**SPAC23C11.06c (Uncharacterized protein C23C11.06c) in Schizosaccharomyces pombe**

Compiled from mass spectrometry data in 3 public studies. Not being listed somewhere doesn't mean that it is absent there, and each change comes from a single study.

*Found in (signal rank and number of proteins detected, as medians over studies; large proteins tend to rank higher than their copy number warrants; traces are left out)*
cultured cells [no. 2300 of 3600 (1 study)]

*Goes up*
phosphate-free medium for 4 h vs before starvation — Schizosaccharomyces pombe whole-cell lysates — 2.2-fold
phosphate-free medium for 8 h vs before starvation — Schizosaccharomyces pombe whole-cell lysates — 5.7-fold
phosphate-free medium for 12 h vs before starvation — Schizosaccharomyces pombe whole-cell lysates — 8.8-fold
phosphate-free medium for 24 h vs before starvation — Schizosaccharomyces pombe whole-cell lysates — 18-fold
phosphate starvation for 12 h vs phosphate-replete medium — culture medium of Schizosaccharomyces pombe cells grown in defined synthetic medium for 12 h — 2.3-fold (n=3)